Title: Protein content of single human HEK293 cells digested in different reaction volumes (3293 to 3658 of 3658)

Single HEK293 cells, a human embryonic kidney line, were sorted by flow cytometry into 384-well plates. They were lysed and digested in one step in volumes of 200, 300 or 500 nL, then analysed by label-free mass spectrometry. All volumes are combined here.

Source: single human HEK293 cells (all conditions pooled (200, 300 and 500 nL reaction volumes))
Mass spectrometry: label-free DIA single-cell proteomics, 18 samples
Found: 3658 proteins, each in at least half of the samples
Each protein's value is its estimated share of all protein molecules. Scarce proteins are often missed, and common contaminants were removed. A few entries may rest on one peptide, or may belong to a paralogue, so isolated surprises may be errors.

rank	gene_name	name	amount (ppm)	detected_in
3293	TADA1	Transcriptional adapter 1	6.4	14/18
3294	RIMS1	Regulating synaptic membrane exocytosis protein 1	6.4	12/18
3295	REPS1	RalBP1-associated Eps domain-containing protein 1	6.4	12/18
3296	NUMBL	Numb-like protein	6.3	12/18
3297	SIRT2	NAD-dependent protein deacetylase sirtuin-2	6.3	12/18
3298	ECE1	Endothelin-converting enzyme 1	6.3	15/18
3299	TIMM13	Mitochondrial import inner membrane translocase subunit Tim13	6.3	12/18
3300	AASS	Alpha-aminoadipic semialdehyde synthase, mitochondrial	6.2	14/18
3301	TMEM161A	Transmembrane protein 161A	6.2	13/18
3302	GNL3L	Guanine nucleotide-binding protein-like 3-like protein	6.2	13/18
3303	PLPP3	Phospholipid phosphatase 3	6.2	13/18
3304	NOC3L	Nucleolar complex protein 3 homolog	6.2	13/18
3305	GRB10	Growth factor receptor-bound protein 10	6.2	13/18
3306	PKP1	Plakophilin-1	6.2	14/18
3307	WDR83OS	PAT complex subunit Asterix	6.2	12/18
3308	SIRT6	NAD-dependent protein deacylase sirtuin-6	6.2	12/18
3309	PPOX	Protoporphyrinogen oxidase	6.2	12/18
3310	CHMP7	Charged multivesicular body protein 7	6.2	11/18
3311	NCAPG2	Condensin-2 complex subunit G2	6.2	15/18
3312	KCTD3	BTB/POZ domain-containing protein KCTD3	6.1	16/18
3313	RIPK2	Receptor-interacting serine/threonine-protein kinase 2	6.1	10/18
3314	QSER1	Glutamine and serine-rich protein 1	6	12/18
3315	DIP2B	Disco-interacting protein 2 homolog B	6	15/18
3316	HAUS8	HAUS augmin-like complex subunit 8	6	9/18
3317	GTF2A1	Transcription initiation factor IIA subunit 1	6	15/18
3318	AACS	Acetoacetyl-CoA synthetase	6	14/18
3319	LYPLAL1	Lysophospholipase-like protein 1	6	13/18
3320	POLRMT	DNA-directed RNA polymerase, mitochondrial	6	14/18
3321	GLRX5	Glutaredoxin-related protein 5, mitochondrial	6	15/18
3322	RBPJ	Recombining binding protein suppressor of hairless	5.9	12/18
3323	PIK3C3	Phosphatidylinositol 3-kinase catalytic subunit type 3	5.9	14/18
3324	DHX8	ATP-dependent RNA helicase DHX8	5.9	11/18
3325	PLD2	Phospholipase D2	5.9	16/18
3326	TNKS1BP1	182 kDa tankyrase-1-binding protein	5.9	10/18
3327	PSME4	Proteasome activator complex subunit 4	5.9	16/18
3328	SELENOS	Selenoprotein S	5.9	11/18
3329	POLR1A	DNA-directed RNA polymerase I subunit RPA1	5.9	11/18
3330	RAD18	E3 ubiquitin-protein ligase RAD18	5.8	14/18
3331	ANKZF1	tRNA endonuclease ANKZF1	5.8	16/18
3332	GCAT	2-amino-3-ketobutyrate coenzyme A ligase, mitochondrial	5.8	12/18
3333	GPSM1	G-protein-signaling modulator 1	5.8	13/18
3334	CHD8	Chromodomain-helicase-DNA-binding protein 8	5.8	15/18
3335	THOC5	THO complex subunit 5	5.8	9/18
3336	NME7	Nucleoside diphosphate kinase homolog 7	5.7	11/18
3337	TRAPPC11	Trafficking protein particle complex subunit 11	5.7	16/18
3338	FAM107B	Protein FAM107B	5.7	9/18
3339	ACOT12	Acetyl-coenzyme A thioesterase	5.7	15/18
3340	ARID3A	AT-rich interactive domain-containing protein 3A	5.6	14/18
3341	PLCB3	1-phosphatidylinositol 4,5-bisphosphate phosphodiesterase beta-3	5.6	14/18
3342	TMEM245	Transmembrane protein 245	5.6	14/18
3343	MCCC1	Methylcrotonoyl-CoA carboxylase subunit alpha, mitochondrial	5.6	12/18
3344	ANAPC5	Anaphase-promoting complex subunit 5	5.6	13/18
3345	DHX40	Probable ATP-dependent RNA helicase DHX40	5.6	12/18
3346	TERF2	Telomeric repeat-binding factor 2	5.5	14/18
3347	FAM91A1	Protein FAM91A1	5.5	18/18
3348	VPS45	Vacuolar protein sorting-associated protein 45	5.5	10/18
3349	PACSIN3	Protein kinase C and casein kinase substrate in neurons protein 3	5.5	9/18
3350	MPHOSPH10	U3 small nucleolar ribonucleoprotein protein MPP10	5.5	12/18
3351	EXOC8	Exocyst complex component 8	5.5	12/18
3352	EIF4ENIF1	Eukaryotic translation initiation factor 4E transporter	5.5	16/18
3353	ZFYVE16	Zinc finger FYVE domain-containing protein 16	5.5	14/18
3354	TBK1	Serine/threonine-protein kinase TBK1	5.4	14/18
3355	MIOS	GATOR2 complex protein MIOS	5.4	14/18
3356	NHERF2	Na(+)/H(+) exchange regulatory cofactor NHE-RF2	5.4	14/18
3357	PRPS1	Ribose-phosphate pyrophosphokinase 1	5.4	13/18
3358	ETNK1	Ethanolamine kinase 1	5.4	13/18
3359	BRD1	Bromodomain-containing protein 1	5.4	12/18
3360	MAPK14	Mitogen-activated protein kinase 14	5.4	12/18
3361	NMD3	60S ribosomal export protein NMD3	5.4	9/18
3362	HMG20A	High mobility group protein 20A	5.4	14/18
3363	MCAT	Malonyl-CoA-acyl carrier protein transacylase, mitochondrial	5.3	14/18
3364	NT5DC3	5'-nucleotidase domain-containing protein 3	5.3	12/18
3365	C1orf174	UPF0688 protein C1orf174	5.3	10/18
3366	DIAPH3	Protein diaphanous homolog 3	5.3	13/18
3367	PRORP	Mitochondrial ribonuclease P catalytic subunit	5.3	12/18
3368	LIMD1	LIM domain-containing protein 1	5.3	14/18
3369	KNOP1	Lysine-rich nucleolar protein 1	5.3	12/18
3370	TIGAR	Fructose-2,6-bisphosphatase TIGAR	5.3	14/18
3371	COG3	Conserved oligomeric Golgi complex subunit 3	5.3	13/18
3372	PALLD	Palladin	5.3	15/18
3373	SPATS2	Spermatogenesis-associated serine-rich protein 2	5.3	14/18
3374	CERS2	Ceramide synthase 2	5.3	12/18
3375	MTMR9	Myotubularin-related protein 9	5.2	13/18
3376	PRCP	Lysosomal Pro-X carboxypeptidase	5.2	11/18
3377	SLC6A15	Sodium-dependent neutral amino acid transporter B(0)AT2	5.2	16/18
3378	LAMC1	Laminin subunit gamma-1	5.2	13/18
3379	RACGAP1	Rac GTPase-activating protein 1	5.2	9/18
3380	MMRN2	Multimerin-2	5.2	11/18
3381	MIPEP	Mitochondrial intermediate peptidase	5.2	14/18
3382	DNAJC17	DnaJ homolog subfamily C member 17	5.2	13/18
3383	ARHGEF18	Rho guanine nucleotide exchange factor 18	5.2	10/18
3384	PPIF	Peptidyl-prolyl cis-trans isomerase F, mitochondrial	5.2	11/18
3385	ALG11	GDP-Man:Man(3)GlcNAc(2)-PP-Dol alpha-1,2-mannosyltransferase	5.2	12/18
3386	TMEM181	Transmembrane protein 181	5.2	13/18
3387	ALKBH4	Alpha-ketoglutarate-dependent dioxygenase alkB homolog 4	5.1	10/18
3388	SUN2	SUN domain-containing protein 2	5.1	12/18
3389	DDX59	Probable ATP-dependent RNA helicase DDX59	5.1	12/18
3390	ACAD8	Isobutyryl-CoA dehydrogenase, mitochondrial	5.1	12/18
3391	SOAT1	Sterol O-acyltransferase 1	5.1	11/18
3392	HAUS5	HAUS augmin-like complex subunit 5	5	14/18
3393	MRTFB	Myocardin-related transcription factor B	5	12/18
3394	ATG4C	Cysteine protease ATG4C	5	16/18
3395	RAPGEF6	Rap guanine nucleotide exchange factor 6	5	15/18
3396	AGAP1	Arf-GAP with GTPase, ANK repeat and PH domain-containing protein 1	5	14/18
3397	ZMYM6	Zinc finger MYM-type protein 6	5	13/18
3398	SMARCAD1	SWI/SNF-related matrix-associated actin-dependent regulator of chromatin subfamily A containing DEAD/H box 1	5	12/18
3399	SLC39A10	Zinc transporter ZIP10	5	13/18
3400	DHODH	Dihydroorotate dehydrogenase (quinone), mitochondrial	5	12/18
3401	ZNF503	Zinc finger protein 503	4.9	12/18
3402	TRAPPC12	Trafficking protein particle complex subunit 12	4.9	13/18
3403	PARS2	Probable proline--tRNA ligase, mitochondrial	4.9	12/18
3404	WASHC5	WASH complex subunit 5	4.9	10/18
3405	PBRM1	Protein polybromo-1	4.9	11/18
3406	TAMM41	Phosphatidate cytidylyltransferase, mitochondrial	4.9	12/18
3407	NSMCE4A	Non-structural maintenance of chromosomes element 4 homolog A	4.9	13/18
3408	VPS16	Vacuolar protein sorting-associated protein 16 homolog	4.9	16/18
3409	RPUSD2	Pseudouridylate synthase RPUSD2	4.9	15/18
3410	MED8	Mediator of RNA polymerase II transcription subunit 8	4.8	10/18
3411	ELOVL5	Very long chain fatty acid elongase 5	4.8	10/18
3412	RNASET2	Ribonuclease T2	4.8	11/18
3413	SLTM	SAFB-like transcription modulator	4.8	9/18
3414	RCOR3	REST corepressor 3	4.8	12/18
3415	CNOT2	CCR4-NOT transcription complex subunit 2	4.8	10/18
3416	SPECC1	Cytospin-B	4.7	16/18
3417	FLNC	Filamin-C	4.7	12/18
3418	BCOR	BCL-6 corepressor	4.7	11/18
3419	ZWINT	Outer kinetochore KNL1 complex subunit ZWINT	4.7	12/18
3420	PBX1	Pre-B-cell leukemia transcription factor 1	4.6	13/18
3421	SUPV3L1	ATP-dependent RNA helicase SUPV3L1, mitochondrial	4.6	10/18
3422	PISD	Phosphatidylserine decarboxylase proenzyme, mitochondrial	4.6	12/18
3423	S100P	Protein S100-P	4.6	11/18
3424	WASF1	Actin-binding protein WASF1	4.6	11/18
3425	DPYSL4	Dihydropyrimidinase-related protein 4	4.6	11/18
3426	STK4	Serine/threonine-protein kinase 4	4.6	11/18
3427	ATG7	Ubiquitin-like modifier-activating enzyme ATG7	4.6	9/18
3428	NMNAT1	Nicotinamide/nicotinic acid mononucleotide adenylyltransferase 1	4.6	12/18
3429	ZBTB33	Transcriptional regulator Kaiso	4.6	10/18
3430	RIPK1	Receptor-interacting serine/threonine-protein kinase 1	4.6	11/18
3431	SLC35F2	Solute carrier family 35 member F2	4.6	11/18
3432	AHCTF1	Protein ELYS	4.6	10/18
3433	ACSF2	Medium-chain acyl-CoA ligase ACSF2, mitochondrial	4.5	11/18
3434	MTARC1	Mitochondrial amidoxime-reducing component 1	4.5	11/18
3435	JPH1	Junctophilin-1	4.5	15/18
3436	SLU7	Pre-mRNA-splicing factor SLU7	4.5	11/18
3437	ECD	Protein ecdysoneless homolog	4.5	12/18
3438	LUZP1	Leucine zipper protein 1	4.5	12/18
3439	KDM4B	Lysine-specific demethylase 4B	4.5	12/18
3440	MAP1S	Microtubule-associated protein 1S	4.5	10/18
3441	AATF	Protein AATF	4.5	15/18
3442	KCTD9	BTB/POZ domain-containing protein KCTD9	4.4	11/18
3443	FOXC1	Forkhead box protein C1	4.4	11/18
3444	GLDC	Glycine dehydrogenase (decarboxylating), mitochondrial	4.4	9/18
3445	WDR4	tRNA (guanine-N(7)-)-methyltransferase non-catalytic subunit WDR4	4.4	12/18
3446	ANAPC1	Anaphase-promoting complex subunit 1	4.4	11/18
3447	ZHX1	Zinc fingers and homeoboxes protein 1	4.4	13/18
3448	QPCTL	Glutaminyl-peptide cyclotransferase-like protein	4.3	11/18
3449	TRMT10A	tRNA methyltransferase 10 homolog A	4.3	9/18
3450	LDAH	Lipid droplet-associated hydrolase	4.3	13/18
3451	ZC2HC1A	Zinc finger C2HC domain-containing protein 1A	4.3	12/18
3452	EXOC1	Exocyst complex component 1	4.3	12/18
3453	DUS2	tRNA-dihydrouridine(20) synthase [NAD(P)+]-like	4.3	12/18
3454	RBM6	RNA-binding protein 6	4.3	10/18
3455	PRELID3B	PRELI domain containing protein 3B	4.3	9/18
3456	CAV1	Caveolin-1	4.3	9/18
3457	KDM2A	Lysine-specific demethylase 2A	4.3	14/18
3458	PXN	Paxillin	4.3	14/18
3459	FAM120B	Constitutive coactivator of peroxisome proliferator-activated receptor gamma	4.3	12/18
3460	ZMYM4	Zinc finger MYM-type protein 4	4.3	13/18
3461	TATDN1	Deoxyribonuclease TATDN1	4.3	14/18
3462	PTK2	Focal adhesion kinase 1	4.3	9/18
3463	LSM14A	Protein LSM14 homolog A	4.3	10/18
3464	SIL1	Nucleotide exchange factor SIL1	4.3	11/18
3465	PMF1	Polyamine-modulated factor 1	4.3	9/18
3466	CDX2	Homeobox protein CDX-2	4.2	10/18
3467	CLN5	Bis(monoacylglycero)phosphate synthase CLN5	4.2	10/18
3468	BCAP29	B-cell receptor-associated protein 29	4.2	12/18
3469	KDM1B	Lysine-specific histone demethylase 2	4.2	12/18
3470	HOOK3	Protein Hook homolog 3	4.2	13/18
3471	INTS4	Integrator complex subunit 4	4.2	13/18
3472	MICALL1	MICAL-like protein 1	4.1	11/18
3473	TRADD	Tumor necrosis factor receptor type 1-associated DEATH domain protein	4.1	10/18
3474	SLC38A7	Sodium-coupled neutral amino acid transporter 7	4.1	10/18
3475	DEF6	Differentially expressed in FDCP 6 homolog	4.1	13/18
3476	OTUD5	OTU domain-containing protein 5	4.1	13/18
3477	BPTF	Nucleosome-remodeling factor subunit BPTF	4.1	14/18
3478	SLC4A7	Sodium bicarbonate cotransporter 3	4.1	12/18
3479	MPP2	MAGUK p55 subfamily member 2	4.1	11/18
3480	GON7	EKC/KEOPS complex subunit GON7	4.1	10/18
3481	HLA-C	HLA class I histocompatibility antigen, C alpha chain	4	10/18
3482	ERO1B	ERO1-like protein beta	4	10/18
3483	WFS1	Wolframin	4	12/18
3484	SNX8	Sorting nexin-8	4	13/18
3485	DIAPH2	Protein diaphanous homolog 2	4	12/18
3486	SESN2	Sestrin-2	4	13/18
3487	NEPRO	Nucleolus and neural progenitor protein	4	13/18
3488	TRAF6	TNF receptor-associated factor 6	4	12/18
3489	PSD3	PH and SEC7 domain-containing protein 3	4	9/18
3490	SCFD2	Sec1 family domain-containing protein 2	4	11/18
3491	OSBPL6	Oxysterol-binding protein-related protein 6	4	14/18
3492	MYADM	Myeloid-associated differentiation marker	3.9	10/18
3493	ALG5	Dolichyl-phosphate beta-glucosyltransferase	3.9	11/18
3494	PACS1	Phosphofurin acidic cluster sorting protein 1	3.9	10/18
3495	EPN2	Epsin-2	3.9	14/18
3496	THOC1	THO complex subunit 1	3.9	13/18
3497	RPRD2	Regulation of nuclear pre-mRNA domain-containing protein 2	3.9	11/18
3498	CDH2	Cadherin-2	3.9	9/18
3499	COG7	Conserved oligomeric Golgi complex subunit 7	3.9	13/18
3500	TMEM184C	Transmembrane protein 184C	3.9	11/18
3501	DNAJC10	DnaJ homolog subfamily C member 10	3.9	9/18
3502	CHM	Rab proteins geranylgeranyltransferase component A 1	3.9	13/18
3503	HMCES	Abasic site processing protein HMCES	3.8	14/18
3504	PHF8	Histone lysine demethylase PHF8	3.8	12/18
3505	CASTOR2	Cytosolic arginine sensor for mTORC1 subunit 2	3.8	11/18
3506	RARS2	Probable arginine--tRNA ligase, mitochondrial	3.8	11/18
3507	ATG9A	Autophagy-related protein 9A	3.8	12/18
3508	RB1	Retinoblastoma-associated protein	3.8	11/18
3509	NFKB1	Nuclear factor NF-kappa-B p105 subunit	3.8	12/18
3510	RDH13	Retinol dehydrogenase 13	3.8	12/18
3511	LRRC15	Leucine-rich repeat-containing protein 15	3.8	13/18
3512	SAC3D1	SAC3 domain-containing protein 1	3.8	10/18
3513	MYO1E	Unconventional myosin-Ie	3.8	12/18
3514	ZDHHC13	Palmitoyltransferase ZDHHC13	3.7	10/18
3515	RPP14	Ribonuclease P protein subunit p14	3.7	12/18
3516	FAM117B	Protein FAM117B	3.7	12/18
3517	NT5C	5'(3')-deoxyribonucleotidase, cytosolic type	3.7	10/18
3518	OR2AJ1	Olfactory receptor 2AJ1	3.7	9/18
3519	LANCL2	LanC-like protein 2	3.7	11/18
3520	TACC1	Transforming acidic coiled-coil-containing protein 1	3.6	12/18
3521	CFAP70	Cilia- and flagella-associated protein 70	3.6	11/18
3522	BAD	Bcl2-associated agonist of cell death	3.6	9/18
3523	PARG	Poly(ADP-ribose) glycohydrolase	3.6	12/18
3524	AIDA	Axin interactor, dorsalization-associated protein	3.6	11/18
3525	TRIM65	E3 ubiquitin-protein ligase TRIM65	3.6	10/18
3526	PTGFRN	Prostaglandin F2 receptor negative regulator	3.6	10/18
3527	CENPU	Centromere protein U	3.6	9/18
3528	INTS9	Integrator complex subunit 9	3.5	13/18
3529	EBAG9	Receptor-binding cancer antigen expressed on SiSo cells	3.5	10/18
3530	CEP97	Centrosomal protein of 97 kDa	3.5	11/18
3531	AVL9	Late secretory pathway protein AVL9 homolog	3.5	12/18
3532	GM2A	Ganglioside GM2 activator	3.5	12/18
3533	TPRKB	EKC/KEOPS complex subunit TPRKB	3.5	9/18
3534	CNOT4	CCR4-NOT transcription complex subunit 4	3.5	12/18
3535	CDKN2AIP	CDKN2A-interacting protein	3.5	9/18
3536	RBM7	RNA-binding protein 7	3.5	9/18
3537	KNTC1	Kinetochore-associated protein 1	3.5	9/18
3538	PNPLA7	Patatin-like phospholipase domain-containing protein 7	3.5	11/18
3539	SMG5	Nonsense-mediated mRNA decay factor SMG5	3.4	9/18
3540	TNPO3	Transportin-3	3.4	11/18
3541	YES1	Tyrosine-protein kinase Yes	3.4	9/18
3542	AMZ2	Archaemetzincin-2	3.4	11/18
3543	NDE1	Nuclear distribution protein nudE homolog 1	3.4	10/18
3544	EPN1	Epsin-1	3.4	10/18
3545	ZGPAT	Zinc finger CCCH-type with G patch domain-containing protein	3.4	12/18
3546	PPP6R3	Serine/threonine-protein phosphatase 6 regulatory subunit 3	3.4	12/18
3547	RABGAP1L	Rab GTPase-activating protein 1-like	3.3	11/18
3548	TMEM209	Transmembrane protein 209	3.3	12/18
3549	EML1	Echinoderm microtubule-associated protein-like 1	3.3	12/18
3550	PHLPP2	PH domain leucine-rich repeat-containing protein phosphatase 2	3.3	12/18
3551	B3GLCT	Beta-1,3-glucosyltransferase	3.3	12/18
3552	SGPL1	Sphingosine-1-phosphate lyase 1	3.3	10/18
3553	GK	Glycerol kinase	3.3	10/18
3554	ZNF24	Zinc finger protein 24	3.3	9/18
3555	ZC3H7A	Zinc finger CCCH domain-containing protein 7A	3.2	12/18
3556	MKRN1	E3 ubiquitin-protein ligase makorin-1	3.2	9/18
3557	MOXD1	DBH-like monooxygenase protein 1	3.2	11/18
3558	NRDE2	Nuclear exosome regulator NRDE2	3.2	10/18
3559	DEGS1	Sphingolipid delta(4)-desaturase DES1	3.2	9/18
3560	CTNNAL1	Alpha-catulin	3.1	12/18
3561	RCCD1	RCC1 domain-containing protein 1	3.1	10/18
3562	CEP85	Centrosomal protein of 85 kDa	3.1	9/18
3563	PIK3R4	Phosphoinositide 3-kinase regulatory subunit 4	3.1	11/18
3564	CAMSAP1	Calmodulin-regulated spectrin-associated protein 1	3.1	12/18
3565	RBCK1	RanBP-type and C3HC4-type zinc finger-containing protein 1	3.1	11/18
3566	RBM19	Probable RNA-binding protein 19	3.1	9/18
3567	DCP2	m7GpppN-mRNA hydrolase	3.1	10/18
3568	NOP9	Nucleolar protein 9	3.1	12/18
3569	HMGCL	Hydroxymethylglutaryl-CoA lyase, mitochondrial	3	10/18
3570	PLBD2	Putative phospholipase B-like 2	3	12/18
3571	UAP1L1	UDP-N-acetylhexosamine pyrophosphorylase-like protein 1	3	10/18
3572	ZC3H8	Zinc finger CCCH domain-containing protein 8	3	9/18
3573	STIM1	Stromal interaction molecule 1	3	12/18
3574	ACAP2	Arf-GAP with coiled-coil, ANK repeat and PH domain-containing protein 2	3	9/18
3575	LONP2	Lon protease homolog 2, peroxisomal	3	12/18
3576	BAZ2A	Bromodomain adjacent to zinc finger domain protein 2A	3	11/18
3577	LNPEP	Leucyl-cystinyl aminopeptidase	2.9	11/18
3578	CIZ1	Cip1-interacting zinc finger protein	2.9	9/18
3579	USP47	Ubiquitin carboxyl-terminal hydrolase 47	2.9	9/18
3580	PEX11B	Peroxisomal membrane protein 11B	2.9	10/18
3581	DIDO1	Death-inducer obliterator 1	2.9	10/18
3582	MEPCE	7SK snRNA methylphosphate capping enzyme	2.9	10/18
3583	LGMN	Legumain	2.9	10/18
3584	MORC3	MORC family CW-type zinc finger protein 3	2.9	12/18
3585	ASAP1	Arf-GAP with SH3 domain, ANK repeat and PH domain-containing protein 1	2.9	12/18
3586	FAM50B	Protein FAM50B	2.9	9/18
3587	ASB6	Ankyrin repeat and SOCS box protein 6	2.8	11/18
3588	NCAPH2	Condensin-2 complex subunit H2	2.8	9/18
3589	PAN2	PAN2-PAN3 deadenylation complex catalytic subunit PAN2	2.8	10/18
3590	TJP2	Tight junction protein 2	2.8	10/18
3591	YIPF6	Protein YIPF6	2.8	10/18
3592	HACL1	2-hydroxyacyl-CoA lyase 1	2.8	11/18
3593	GUF1	Translation factor GUF1, mitochondrial	2.8	9/18
3594	STK10	Serine/threonine-protein kinase 10	2.8	9/18
3595	MIA2	Melanoma inhibitory activity protein 2	2.8	9/18
3596	PDPK1	3-phosphoinositide-dependent protein kinase 1	2.7	9/18
3597	MFSD8	Major facilitator superfamily domain-containing protein 8	2.7	11/18
3598	KIAA1549L	UPF0606 protein KIAA1549L	2.7	10/18
3599	MFSD1	Lysosomal dipeptide transporter MFSD1	2.7	10/18
3600	EFL1	Elongation factor-like GTPase 1	2.7	10/18
3601	CDC7	Cell division cycle 7-related protein kinase	2.7	10/18
3602	ZBTB10	Zinc finger and BTB domain-containing protein 10	2.7	11/18
3603	PRPF18	Pre-mRNA-splicing factor 18	2.7	10/18
3604	SETD1A	Histone-lysine N-methyltransferase SETD1A	2.7	11/18
3605	OXSM	3-oxoacyl-[acyl-carrier-protein] synthase, mitochondrial	2.7	10/18
3606	CDCA7L	Cell division cycle-associated 7-like protein	2.6	10/18
3607	URB1	Nucleolar pre-ribosomal-associated protein 1	2.6	9/18
3608	OTUD3	OTU domain-containing protein 3	2.6	10/18
3609	SBNO1	Protein strawberry notch homolog 1	2.6	9/18
3610	GLT8D1	Glycosyltransferase 8 domain-containing protein 1	2.6	10/18
3611	ABHD12	Lysophosphatidylserine lipase ABHD12	2.6	11/18
3612	PDK1	[Pyruvate dehydrogenase (acetyl-transferring)] kinase isozyme 1, mitochondrial	2.6	9/18
3613	INTS14	Integrator complex subunit 14	2.6	10/18
3614	ACSF3	Malonate--CoA ligase ACSF3, mitochondrial	2.5	9/18
3615	SLC15A4	Solute carrier family 15 member 4	2.5	9/18
3616	CD320	CD320 antigen	2.5	9/18
3617	PALM2AKAP2	PALM2-AKAP2 fusion protein	2.5	9/18
3618	MCM10	Protein MCM10 homolog	2.5	10/18
3619	CCDC50	Coiled-coil domain-containing protein 50	2.5	10/18
3620	A2ML1	Alpha-2-macroglobulin-like protein 1	2.4	9/18
3621	DHX35	Probable ATP-dependent RNA helicase DHX35	2.4	9/18
3622	MICU2	Calcium uptake protein 2, mitochondrial	2.4	10/18
3623	GET4	Golgi to ER traffic protein 4 homolog	2.4	9/18
3624	TMOD1	Tropomodulin-1	2.4	9/18
3625	MFSD10	Major facilitator superfamily domain-containing protein 10	2.4	10/18
3626	DNMT3A	DNA (cytosine-5)-methyltransferase 3A	2.4	9/18
3627	HIP1	Huntingtin-interacting protein 1	2.3	9/18
3628	MOB2	MOB kinase activator 2	2.3	9/18
3629	ERCC1	DNA excision repair protein ERCC-1	2.3	9/18
3630	APIP	Methylthioribulose-1-phosphate dehydratase	2.3	9/18
3631	STRN	Striatin	2.3	10/18
3632	PALS1	Protein PALS1	2.3	9/18
3633	GPSM2	G-protein-signaling modulator 2	2.3	9/18
3634	HECTD3	E3 ubiquitin-protein ligase HECTD3	2.3	10/18
3635	PON2	Serum paraoxonase/arylesterase 2	2.3	9/18
3636	MPDZ	Multiple PDZ domain protein	2.3	9/18
3637	USP16	Ubiquitin carboxyl-terminal hydrolase 16	2.3	10/18
3638	KIF7	Kinesin-like protein KIF7	2.3	9/18
3639	JMJD6	Bifunctional arginine demethylase and lysyl-hydroxylase JMJD6	2.3	9/18
3640	CTSC	Dipeptidyl peptidase 1	2.3	9/18
3641	MAN1A1	Mannosyl-oligosaccharide 1,2-alpha-mannosidase IA	2.3	9/18
3642	DPH2	2-(3-amino-3-carboxypropyl)histidine synthase subunit 2	2.3	9/18
3643	CDK12	Cyclin-dependent kinase 12	2.3	10/18
3644	TAF2	Transcription initiation factor TFIID subunit 2	2.3	10/18
3645	WIPI2	WD repeat domain phosphoinositide-interacting protein 2	2.3	9/18
3646	INTS1	Integrator complex subunit 1	2.2	10/18
3647	RDH10	Retinol dehydrogenase 10	2.2	9/18
3648	RRAS	Ras-related protein R-Ras	2.2	9/18
3649	TOM1	Target of Myb1 membrane trafficking protein	2.1	9/18
3650	UHRF2	E3 ubiquitin-protein ligase UHRF2	2.1	9/18
3651	IFRD2	Interferon-related developmental regulator 2	2.1	9/18
3652	WDR11	WD repeat-containing protein 11	2.1	9/18
3653	PIP5K1A	Phosphatidylinositol 4-phosphate 5-kinase type-1 alpha	2	9/18
3654	MSL2	E3 ubiquitin-protein ligase MSL2	2	9/18
3655	ZFP36L2	mRNA decay activator protein ZFP36L2	2	9/18
3656	P3H3	Prolyl 3-hydroxylase 3	1.9	9/18
3657	VPS35L	VPS35 endosomal protein-sorting factor-like	1.9	9/18
3658	TRRAP	Transformation/transcription domain-associated protein	1.9	9/18